## pncC, NMN amidohydrolase in Pseudomonas putida

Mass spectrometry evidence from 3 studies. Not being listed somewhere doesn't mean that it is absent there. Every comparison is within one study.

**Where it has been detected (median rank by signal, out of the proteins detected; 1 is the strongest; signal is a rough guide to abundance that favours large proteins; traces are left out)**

* cultured cells — rank 1800 of 2800 (2 studies, 1100 to 2600)

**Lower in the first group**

* p-coumarate added to D-alanine and L-malate vs D-alanine and L-malate alone — engineered Pseudomonas putida KT2440 strain grown in M9 minimal medium — 4.1x (n=3)
* CRISPRi PP_0368+PP_0812+PP_4189 vs control strain — Pseudomonas putida KT2440 CRISPRi strains engineered for isoprenol production — 2.8x (n=3)